Rattus norvegicus Ythdc2 – 3'-5' RNA helicase YTHDC2

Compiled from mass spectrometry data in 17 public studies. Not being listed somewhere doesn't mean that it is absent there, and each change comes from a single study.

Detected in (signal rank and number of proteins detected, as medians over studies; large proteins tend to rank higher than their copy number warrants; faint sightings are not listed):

  frontal cortex; rank 2600 of 5800 (2 studies, 1900 to 3300)
  INS-1E cells; rank 3600 of 10000 (1 study)
  spermatids; rank 2400 of 4200 (1 study)
  heart; rank 3000 of 6700 (1 study)
  testis; rank 2800 of 5600 (1 study)
  spermatocytes; rank 2600 of 4300 (1 study)
  hippocampus; rank 3600 of 8000 (3 studies, 900 to 4900)
  primitive heart tube; rank 3500 of 7100 (1 study)
  cardiomyocytes; rank 3100 of 5500 (1 study)
  cultured neuronal cells; rank 3300 of 6300 (1 study)
  Sertoli cells; rank 2900 of 4400 (1 study)
  heart primordium; rank 4200 of 7200 (1 study)
  neurointermediate lobe of pituitary; rank 4400 of 7400 (2 studies, 4000 to 4700)
  kidney; rank 4600 of 7600 (2 studies, 4300 to 4800)

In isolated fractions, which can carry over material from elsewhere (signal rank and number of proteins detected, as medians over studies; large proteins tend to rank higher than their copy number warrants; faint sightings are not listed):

  INS-1E cells, nucleus; rank 2600 of 9300 (1 study)

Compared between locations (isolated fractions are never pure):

  nucleus vs total lysate [Rattus norvegicus INS-1E cells]: 1.6x higher (n=3)
  testis vs kidney [Rattus norvegicus]: 5.8x higher (n=4)

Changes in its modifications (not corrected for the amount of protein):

  S1203 phosphorylation (D3ZIV8): hyperosmotic stress vs untreated [differentiated rat L6 myotubes]: 11x higher (n=3)
  S1222 phosphorylation (D3ZIV8): thapsigargin vs untreated [differentiated rat L6 myotubes]: 1.7x lower (n=4)